**Drosophila melanogaster ath, ATP-dependent RNA helicase DHX33**

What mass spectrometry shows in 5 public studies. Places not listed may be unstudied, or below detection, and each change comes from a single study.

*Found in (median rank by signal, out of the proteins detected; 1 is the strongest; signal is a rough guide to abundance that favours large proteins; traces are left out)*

* S2R+ cells; rank 2700 of 4200 (1 study)
* larva; rank 3400 of 5000 (1 study)

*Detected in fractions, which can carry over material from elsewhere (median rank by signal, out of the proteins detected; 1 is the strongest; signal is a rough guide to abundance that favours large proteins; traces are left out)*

* embryo, nucleus; rank 600 of 3600 (1 study)

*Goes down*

* P. entomophila infection (16 h) vs uninfected, in dissected guts of adult female Drosophila melanogaster: 2.1× (n=5)

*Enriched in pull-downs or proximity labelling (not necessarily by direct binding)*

* UV crosslinked vs non-crosslinked, in oligo-dT polyA+ RNA pull-downs from Drosophila S2 cells: quantified only in UV (n=3)